## LXA4

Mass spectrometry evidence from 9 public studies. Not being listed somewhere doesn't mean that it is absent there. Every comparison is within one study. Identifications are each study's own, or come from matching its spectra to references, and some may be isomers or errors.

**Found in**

• blood serum (Mus musculus) — 3 studies
• corpus luteum (Bos taurus) — 1 study
• blood plasma (Homo sapiens) — 1 study
• blood (Homo sapiens) — 1 study
• bronchoalveolar lavage fluid (Macaca mulatta) — 1 study
• left lung (Macaca mulatta) — 1 study
• right lung (Macaca mulatta) — 1 study
• trachea (Macaca mulatta) — 1 study
• adipose tissue (Mus musculus) — 1 study
• cecal contents (Mus musculus) — 1 study
• colon (Rattus norvegicus) — 1 study
• blood plasma (Rattus norvegicus) — 1 study

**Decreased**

• high-dose TP-252 plus naproxen vs control diet — blood plasma of male F344 Pirc rats — 2.9x (n=7)
• high-fat diet (placebo water) vs chow diet — cecal contents of 129S1/SvImJ mice — 5.1x (n=4)
• high-dose TP-252 plus naproxen vs control diet — tumor-adjacent normal colon of male F344 Pirc rats — 4.7x (n=7)